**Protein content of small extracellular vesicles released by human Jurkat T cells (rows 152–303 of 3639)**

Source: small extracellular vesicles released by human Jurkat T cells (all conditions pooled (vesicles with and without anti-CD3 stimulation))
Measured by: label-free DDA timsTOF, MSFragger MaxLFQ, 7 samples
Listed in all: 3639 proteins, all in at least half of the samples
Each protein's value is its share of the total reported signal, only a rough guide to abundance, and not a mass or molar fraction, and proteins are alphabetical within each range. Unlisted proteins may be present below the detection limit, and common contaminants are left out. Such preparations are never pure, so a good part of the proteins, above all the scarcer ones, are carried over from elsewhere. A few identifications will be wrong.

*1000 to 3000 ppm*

ADAM10
ARVCF
CDC42
EIF4A1
GNAI2
HNRNPC
MYO1G
PFKP
PRPF19
PSMA6
PSMD1
PSMD6
RAC2
RPL13
RPL13A
RPL27A
RPL3
RPL32
RPL35A
RPS24
THOC1

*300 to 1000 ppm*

ABCE1
ACTL6A
ACTR1A
ACTR2
ACTR3
ALDOA
ALDOC
APEH
ASNS
ATIC
BUB3
CD247
CSE1L
CTNNB1
CTNNBL1
CYFIP2
DARS1
DDX17
DHX15
DHX9
DIP2B
EHD1
EIF3C
EIF3I
EIF3L
ELOB
ESD
FARSA
FDPS
FERMT3
FLT1
GARS1
GLIPR2
GNAS
GSTP1
H1-10
H3C1
HDAC1
HLA-B
HMGA1
HMGCS1
HNRNPA1
HPCAL1
IARS1
ILF2
KHDRBS1
LDHA
LDHB
LRRC14
LSS
MAP4K4
MCM2
MCM5
MTHFD1
NACA
NAP1L1
NARS1
NCBP1
PAICS
PIP4K2A
PKN1
PM20D2
PPP1CA
PPP2CA
PPP2CB
PRDX1
PRKCQ
PRKDC
PRMT1
PSMA4
PSMA7
PSMB1
PSMB2
PSMB3
PSMB4
PSMB6
PSMC1
PSMD13
PTPA
PTPRA
RCC2
RHOA
RHOG
RPA1
RPL10
RPL10A
RPL12
RPL15
RPL19
RPL21
RPL22
RPL27
RPL29
RPL30
RPL31
RPL34
RPL35
RPL9
RPS10
RPS17
RPS27
RPS5
RPS7
SARS1
SEPTIN7
SEPTIN9
SERINC5
SF3B3
SIT1
SLC1A5
SLC29A1
SLC38A2
SNRPD1
SNRPD3
SPG21
SRSF2
SRSF7
STRAP
STRN4
SUB1
TMOD2
TOP1
TSR1
TUBAL3
TUBB2A
U2SURP
XPO5
XPO7
XPOT
YWHAZ
ZC3H15